# PGAM1 – Phosphoglycerate mutase 1 in Homo sapiens (entries 1 to 276 of 1380)

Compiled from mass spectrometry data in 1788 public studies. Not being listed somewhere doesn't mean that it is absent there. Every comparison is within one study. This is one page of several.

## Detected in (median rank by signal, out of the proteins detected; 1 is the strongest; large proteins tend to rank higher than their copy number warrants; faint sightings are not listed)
* HEK293 Flp-In cells — no. 19 of 8400 (1 study)
* Flp-In 293 cells — no. 21 of 7700 (1 study)
* OPM-2 cells — no. 26 of 8100 (1 study)
* LP-1 cells — no. 29 of 8100 (1 study)
* PANC-1 and stellate cell co-culture — no. 16 of 2200 (1 study)
* CA1 region of hippocampus — no. 25 of 5300 (1 study)
* entorhinal cortex — no. 25 of 4800 (1 study)
* prostate cancer organoids — no. 31 of 7100 (1 study)
* EGI-1 cells — no. 29 of 5800 (1 study)
* HMy2.C1R cells — no. 37 of 7700 (1 study)
* ChiPS4 cells — no. 28 of 3900 (1 study)
* perirhinal cortex — no. 33 of 4900 (1 study)
* pluripotent stem cells — no. 39 of 5600 (1 study)
* intestinal organoid monolayers (Homo sapiens with microbial community) — no. 42 of 6300 (1 study)
* cartilage chondrocytes — no. 30 of 3100 (1 study)
* NB4 cells — no. 38 of 4900 (2 studies, 12 to 65)
* hTERT RPE-1 cells — no. 48 of 7100 (3 studies, 30 to 400)
* Huh-7 Lunet cells — no. 30 of 2700 (1 study)
* mammary xenograft tumor (Homo sapiens with Mus musculus) — no. 54 of 8100 (1 study)
* lymphoma cell lines — no. 61 of 9100 (1 study)
* OVCAR-8 cells — no. 42 of 4100 (2 studies, 36 to 48)
* NCI-H2030 cells — no. 49 of 5600 (2 studies, 44 to 54)
* articular chondrocytes — no. 42 of 4000 (2 studies, 31 to 52)
* microglia — no. 56 of 7200 (1 study)
* bronchial epithelial cells — no. 49 of 5500 (1 study)
* OECM-1 cells — no. 55 of 6700 (1 study)
* SCC61 cells — no. 39 of 3300 (1 study)
* anterior lens capsule — no. 51 of 5500 (1 study)
* iPSC-derived retinal pigment epithelium — no. 61 of 7600 (1 study)
* T-REx-293 cells — no. 60 of 7100 (2 studies, 48 to 73)
* bronchial epithelial cells (Homo sapiens with Severe acute respiratory syndrome coronavirus 2) — no. 53 of 5400 (1 study)
* OCI-AML3 cells — no. 48 of 4300 (3 studies, 40 to 140)
* bronchial epithelial cells (Homo sapiens with Severe acute respiratory syndrome-related coronavirus) — no. 54 of 5400 (1 study)
* hippocampus — no. 48 of 4100 (4 studies, 23 to 85)
* A1847 cells — no. 50 of 4400 (1 study)
* HepAD38 cells — no. 50 of 4400 (1 study)
* SQ20B cells — no. 43 of 3200 (1 study)
* HK-2 cells (Homo sapiens with Severe acute respiratory syndrome coronavirus 2) — no. 50 of 4300 (1 study)
* myotubes — no. 45 of 3500 (2 studies, 31 to 59)
* H226 cells — no. 43 of 3100 (1 study)
* monocyte-derived mature dendritic cells — no. 48 of 3900 (1 study)
* monocyte-derived mature dendritic cells (Homo sapiens with Human alphaherpesvirus 2) — no. 48 of 3900 (1 study)
* H441 cells — no. 68 of 7600 (3 studies, 50 to 780)
* Panc 10.05 cells — no. 58 of 5500 (1 study)
* monocyte-derived mature dendritic cells (Homo sapiens with Human alphaherpesvirus 1) — no. 49 of 3900 (1 study)
* skin organoid epidermis — no. 66 of 7100 (1 study)
* SNU-387 cells — no. 63 of 6300 (2 studies, 47 to 79)
* retina — no. 51 of 4100 (2 studies, 40 to 62)
* prostate tumor xenograft — no. 31 of 1500 (1 study)
* A375R cells — no. 62 of 5600 (1 study)
* A431/CCKBR cells — no. 49 of 3500 (1 study)
* mature monocyte-derived dendritic cells — no. 51 of 3800 (1 study)
* 143B cells — no. 56 of 4500 (1 study)
* teratoma — no. 49 of 3400 (1 study)
* trophectoderm-like cells — no. 79 of 8600 (1 study)
* OCI-AML5 cells — no. 66 of 5900 (1 study)
* podocytes — no. 43 of 2400 (1 study)
* intestinal epithelial cell monolayers — no. 65 of 5500 (1 study)
* iPSC-derived cardiomyocyte differentiation culture — no. 58 of 4400 (1 study)
* myoblasts — no. 46 of 2700 (2 studies, 34 to 57)
* hippocampal graft (Homo sapiens with Mus musculus) — no. 77 of 7600 (1 study)
* RPE1 cells — no. 48 of 3000 (6 studies, 23 to 80)
* brainstem — no. 56 of 4000 (1 study)
* cardiac organoids — no. 64 of 5200 (2 studies, 26 to 100)
* patient-derived glioblastoma cells — no. 57 of 4100 (1 study)
* AC16 cells (Homo sapiens with Severe acute respiratory syndrome coronavirus 2) — no. 59 of 4400 (1 study)
* AMO-1 cells — no. 65 of 5300 (1 study)
* medulla oblongata — no. 49 of 2900 (1 study)
* telencephalic organoids — no. 71 of 5900 (1 study)
* mature monocyte-derived dendritic cells (Homo sapiens with human herpesvirus 1) — no. 57 of 3800 (1 study)
* intermediate monocytes — no. 60 of 4100 (1 study)
* organotypic epidermis — no. 77 of 6700 (1 study)
* AC16 cells — no. 76 of 6500 (2 studies, 52 to 100)
* LN-18 cells — no. 45 of 2300 (1 study)
* brain — no. 62 of 4300 (6 studies, 32 to 340)
* PANC-1 cells — no. 70 of 5300 (9 studies, middle half 48 to 83)
* MOLM-13 cells — no. 67 of 4800 (4 studies, 44 to 120)
* granulosa cells — no. 62 of 4000 (4 studies, 51 to 130)
* Mono-Mac-6 cells — no. 76 of 6000 (1 study)
* RPMI-8226 cells — no. 69 of 4900 (3 studies, 47 to 210)
* 2102Ep cells — no. 56 of 3200 (1 study)
* iPSC-derived midbrain progenitor cells — no. 81 of 6700 (1 study)
* dorsolateral prefrontal cortex — no. 53 of 2800 (1 study)
* 786-O cells — no. 33 of 1100 (2 studies, 20 to 46)
* mature monocyte-derived dendritic cells (Homo sapiens with human herpesvirus 2) — no. 62 of 3800 (1 study)
* Jurkat cells — no. 78 of 5900 (18 studies, middle half 48 to 160)
* VL-17A cells — no. 79 of 6100 (1 study)
* HBEC3-KT cells — no. 69 of 4600 (1 study)
* C3A cells — no. 60 of 3400 (1 study)
* activated CD4+ T cells — no. 60 of 3400 (1 study)
* OV81.2 cells — no. 87 of 7200 (1 study)
* SK-MEL-239 cells — no. 71 of 4700 (1 study)
* H9 embryonic stem cells — no. 70 of 4600 (1 study)
* NT2-D1 cells — no. 73 of 4800 (1 study)
* cultured cancer cells — no. 96 of 8300 (1 study)
* T47D cells — no. 69 of 4300 (8 studies, middle half 44 to 170)
* U251 cells — no. 78 of 5400 (3 studies, 73 to 140)
* hESC-derived organoids — no. 90 of 7200 (1 study)
* THP-1 cells (Homo sapiens with Mycobacterium marinum) — no. 59 of 3100 (1 study)
* UPMM2 cells — no. 59 of 3000 (1 study)
* myoblasts (Homo sapiens with Zika virus) — no. 62 of 3300 (1 study)
* Caki-1 cells — no. 45 of 1700 (2 studies, 34 to 56)
* COR-L24 cells — no. 100 of 8500 (1 study)
* AML blasts — no. 84 of 5800 (2 studies, 40 to 130)
* Huh7 xenograft tumor (Homo sapiens with Mus musculus) — no. 73 of 4400 (1 study)
* lentoid bodies — no. 100 of 8700 (1 study)
* THP-1 cells (Homo sapiens with Semliki Forest virus) — no. 78 of 4900 (1 study)
* pheochromocytoma cells — no. 67 of 3600 (1 study)
* brain organoids (Homo sapiens with Oropouche virus) — no. 81 of 5200 (1 study)
* A549 cells (Homo sapiens with Influenza B virus) — no. 82 of 5300 (1 study)
* middle temporal gyrus — no. 64 of 3200 (1 study)
* Caki-2 cells — no. 34 of 910 (1 study)
* MFM223 and MDA-MB-231 cells — no. 94 of 6900 (1 study)
* SUIT-2 cells — no. 57 of 2500 (1 study)
* SK-HEP-1 cells — no. 69 of 3600 (1 study)
* MM.1S cells — no. 86 of 5600 (8 studies, middle half 42 to 170)
* iPSC-derived neurons — no. 94 of 6800 (6 studies, 27 to 1300)
* neutrophils — no. 62 of 2900 (5 studies, 29 to 130)
* temporal lobe — no. 71 of 3800 (1 study)
* MUTZ-3 cells — no. 75 of 4200 (1 study)
* cardiac microtissue — no. 67 of 3300 (1 study)
* HepaRG cells — no. 55 of 2200 (3 studies, 39 to 110)
* enteroids — no. 93 of 6300 (1 study)
* PLB-985 cells — no. 90 of 5900 (1 study)
* dental pulp stem cells — no. 78 of 4400 (1 study)
* C1R cells — no. 56 of 2200 (1 study)
* TT cells — no. 110 of 8100 (1 study)
* lens — no. 36 of 880 (2 studies, 31 to 40)
* dermal interstitial fluid — no. 43 of 1300 (1 study)
* memory T cells — no. 90 of 5500 (1 study)
* hCMEC/D3 cells — no. 90 of 5500 (2 studies, 83 to 97)
* nasal epithelium ALI culture (Homo sapiens with Severe acute respiratory syndrome coronavirus 2) — no. 80 of 4300 (1 study)
* Huh7 cells (Homo sapiens with Zika virus) — no. 52 of 1800 (1 study)
* HEK293 cells — no. 90 of 5400 (53 studies, middle half 67 to 140)
* N/TERT keratinocytes — no. 84 of 4700 (1 study)
* cerebral cortex — no. 91 of 5500 (5 studies, 51 to 230)
* MM6 cells — no. 95 of 5900 (1 study)
* epithelial cells — no. 66 of 2900 (1 study)
* monocytes (Homo sapiens with Zika virus) — no. 66 of 2800 (1 study)
* induced regulatory T cells — no. 73 of 3500 (1 study)
* PeTa cells — no. 75 of 3700 (1 study)
* BJ-5ta cells — no. 100 of 6400 (1 study)
* nasal epithelium ALI culture — no. 82 of 4300 (1 study)
* GAMG cells — no. 100 of 7000 (2 studies, 78 to 130)
* HMC3 cells — no. 110 of 8100 (2 studies, 18 to 210)
* HCC1937 cells — no. 80 of 4100 (1 study)
* SD-1 cells — no. 95 of 5700 (1 study)
* iPSC-derived cardiomyocytes — no. 86 of 4600 (8 studies, middle half 56 to 130)
* ARPE-19 cells — no. 100 of 6600 (2 studies, 95 to 110)
* A549-ACE2 cells (Homo sapiens with Severe acute respiratory syndrome-related coronavirus) — no. 95 of 5700 (1 study)
* dermal lymphatic endothelial cells — no. 86 of 4600 (1 study)
* OCI-AML2 cells — no. 92 of 5200 (2 studies, 56 to 130)
* blood outgrowth endothelial cells — no. 120 of 8300 (1 study)
* A549-ACE2 cells (Homo sapiens with Severe acute respiratory syndrome coronavirus 2) — no. 96 of 5700 (3 studies, 62 to 320)
* SupT1 cells — no. 61 of 2300 (1 study)
* lung endothelial cells — no. 120 of 8500 (1 study)
* K029A cells — no. 100 of 6600 (1 study)
* BJ fibroblasts — no. 64 of 2500 (1 study)
* leukemic stem/progenitor cells — no. 110 of 7800 (1 study)
* placenta barrier model — no. 110 of 7000 (1 study)
* meibomian gland carcinoma cells — no. 79 of 3800 (1 study)
* blood neutrophils — no. 76 of 3500 (10 studies, middle half 64 to 140)
* 22Rv1 cells — no. 92 of 5100 (9 studies, middle half 86 to 120)
* JSQ-3 cells — no. 74 of 3300 (1 study)
* anus — no. 66 of 2600 (1 study)
* CD3+ T cells — no. 73 of 3100 (1 study)
* HK-2 cells — no. 90 of 4600 (2 studies, 13 to 170)
* SKM-1 cells — no. 100 of 6000 (1 study)
* glioblastoma stem cells — no. 77 of 3400 (1 study)
* PC-3 cells — no. 95 of 5200 (11 studies, middle half 72 to 110)
* T cells — no. 81 of 3700 (7 studies, 36 to 220)
* MV4-11 cells — no. 110 of 6300 (6 studies, 37 to 240)
* cerebellum — no. 81 of 3700 (5 studies, 40 to 140)
* SW1990 cells — no. 110 of 7000 (1 study)
* bone marrow mesenchymal progenitor cells — no. 78 of 3500 (1 study)
* lymphoblastoid cells — no. 80 of 3600 (2 studies, 69 to 91)
* NCI-H1650 cells — no. 77 of 3300 (1 study)
* pancreatic cancer cell lines — no. 79 of 3500 (1 study)
* SIG-M5 cells — no. 100 of 5800 (1 study)
* head and neck squamous cell carcinoma tumor — no. 130 of 9200 (1 study)
* endothelial colony forming cells — no. 120 of 8300 (1 study)
* liver endothelial cells — no. 120 of 8400 (1 study)
* hepatic progenitor cells — no. 78 of 3400 (1 study)
* HFF-1 cells (Homo sapiens with Monkeypox virus) — no. 74 of 3000 (1 study)
* CD4+ CAR-T cells — no. 96 of 5100 (1 study)
* kidney tubular epithelial cells — no. 130 of 9200 (1 study)
* cardiac fibroblasts — no. 76 of 3200 (2 studies, 50 to 100)
* GP2d cells — no. 110 of 6200 (1 study)
* regulatory T cells — no. 75 of 3100 (1 study)
* BT40 cells — no. 92 of 4600 (1 study)
* cerebral organoids — no. 100 of 5700 (8 studies, middle half 77 to 260)
* HT-1080 cells — no. 96 of 5000 (5 studies, 64 to 580)
* MD55A3 cells — no. 120 of 7700 (1 study)
* PNT1A cells — no. 99 of 5300 (1 study)
* retinal pigment epithelium — no. 120 of 7100 (1 study)
* lung microvascular endothelial cells — no. 93 of 4600 (1 study)
* KGN cells — no. 88 of 4100 (3 studies, 44 to 99)
* tumor interstitial fluid — no. 52 of 1400 (2 studies, 42 to 61)
* BEAS-2B cells — no. 100 of 5100 (2 studies, 84 to 120)
* SET-2 cells — no. 110 of 5900 (1 study)
* HLE-B3 cells — no. 95 of 4600 (1 study)
* Hs 766T cells — no. 73 of 2700 (1 study)
* paraganglioma — no. 83 of 3500 (1 study)
* KMS-34 cells — no. 97 of 4700 (1 study)
* cholangiocytes — no. 120 of 7500 (1 study)
* cardiac endothelial cells — no. 130 of 8400 (1 study)
* conventional CD4+ T cells — no. 78 of 3000 (1 study)
* iPSC-derived myoblasts — no. 110 of 5700 (1 study)
* occipital cortex — no. 89 of 3800 (1 study)
* naive T cells — no. 110 of 5400 (1 study)
* sensorimotor cortex — no. 82 of 3200 (1 study)
* 3D intestinal model (Homo sapiens with Entamoeba histolytica) — no. 51 of 1200 (1 study)
* U-87 MG cells — no. 100 of 5200 (4 studies, 17 to 180)
* WI-38 cells — no. 73 of 2500 (1 study)
* MIA PaCa-2 cells — no. 100 of 5200 (12 studies, middle half 83 to 130)
* keratinocytes — no. 92 of 4000 (5 studies, 59 to 130)
* HPAC cells — no. 96 of 4300 (2 studies, 68 to 120)
* UPMM3 cells — no. 83 of 3200 (1 study)
* HAP1 cells — no. 120 of 7100 (11 studies, middle half 74 to 170)
* naive pluripotent stem cells — no. 96 of 4300 (1 study)
* Huh7 cells (Homo sapiens with Poliovirus) — no. 62 of 1800 (1 study)
* SNU-475 cells — no. 47 of 1000 (1 study)
* 92-1 cells — no. 80 of 2900 (1 study)
* WPMY-1 cells — no. 82 of 3100 (1 study)
* iPSC-derived midbrain dopaminergic neurons — no. 120 of 6800 (2 studies, 76 to 170)
* differentiated SH-SY5Y cells — no. 54 of 1300 (1 study)
* RCC4 cells — no. 120 of 6300 (1 study)
* HEK293T cells — no. 100 of 4700 (50 studies, middle half 72 to 170)
* LM3 cells — no. 110 of 5300 (1 study)
* KM12SM cells — no. 120 of 6700 (1 study)
* KBM-7 cells — no. 130 of 7500 (1 study)
* skin fibroblasts — no. 98 of 4300 (8 studies, middle half 74 to 210)
* frontal cortex — no. 89 of 3500 (6 studies, 20 to 130)
* Ramos cells — no. 100 of 4500 (5 studies, 22 to 180)
* BT12 cells — no. 73 of 2400 (1 study)
* HUVEC-CS cells — no. 120 of 5900 (1 study)
* KM12C cells — no. 120 of 6800 (1 study)
* CFPAC-1 cells — no. 72 of 2300 (1 study)
* DLD-1 cells — no. 100 of 4600 (7 studies, 61 to 220)
* HFE cells — no. 62 of 1700 (1 study)
* Huh7 cells (Homo sapiens with Dengue virus) — no. 65 of 1800 (1 study)
* brain endothelial cells — no. 140 of 8500 (1 study)
* CD34+ hematopoietic stem/progenitor cells — no. 130 of 7000 (1 study)
* olfactory bulb — no. 84 of 3000 (2 studies, 43 to 130)
* MDA-MB-231 cells — no. 99 of 4200 (39 studies, middle half 64 to 180)
* LS1034 cells — no. 140 of 7900 (1 study)
* A549 cells (Homo sapiens with Severe acute respiratory syndrome coronavirus 2) — no. 98 of 4100 (4 studies, 88 to 220)
* HPDE cells — no. 78 of 2500 (1 study)
* KG-1a cells — no. 120 of 6000 (1 study)
* HEK293T cells (Homo sapiens with Severe acute respiratory syndrome coronavirus 2) — no. 110 of 5200 (1 study)
* metastatic pancreatic ductal adenocarcinoma tumor — no. 130 of 7000 (1 study)
* kidney endothelial cells — no. 140 of 8500 (1 study)
* MEG-01 cells — no. 130 of 7300 (2 studies, 78 to 190)
* LGG275 astrocytoma cells — no. 120 of 5300 (1 study)
* skeletal muscle myotubes — no. 92 of 3400 (2 studies, 40 to 140)
* Flp-In T-REx 293 cells — no. 140 of 8300 (1 study)
* A375 cells — no. 120 of 5600 (16 studies, middle half 78 to 170)
* JJN-3 cells — no. 150 of 8400 (1 study)
* HMEC-1 cells — no. 93 of 3300 (1 study)
* monocytes — no. 87 of 2900 (4 studies, 46 to 130)
* A549-ACE2 cells — no. 120 of 5700 (3 studies, 67 to 390)
* THP-1 cells — no. 110 of 4600 (18 studies, middle half 66 to 250)
* PL-21 cells — no. 120 of 5700 (1 study)
* luminal progenitor cells — no. 130 of 5800 (1 study)
* H4 neuroglioma cells — no. 97 of 3500 (1 study)
* UMRC-2 cells — no. 81 of 2400 (1 study)
* cortical neurons — no. 77 of 2200 (1 study)
* QH cells — no. 99 of 3500 (1 study)
* umbilical vein endothelial cells — no. 110 of 4100 (6 studies, 56 to 140)
* HD-MB03 cells — no. 110 of 4300 (2 studies, 52 to 170)
* AML cells — no. 130 of 5800 (4 studies, 81 to 200)
* stem cell-derived cardiomyocyte aggregates — no. 110 of 4000 (1 study)
* LNCaP cells — no. 120 of 5000 (8 studies, middle half 71 to 210)
* Huh7 cells — no. 140 of 7000 (12 studies, middle half 100 to 390)
* ovarian tumor — no. 150 of 7300 (3 studies, 110 to 160)
* H1299 cells — no. 150 of 7300 (3 studies, 78 to 170)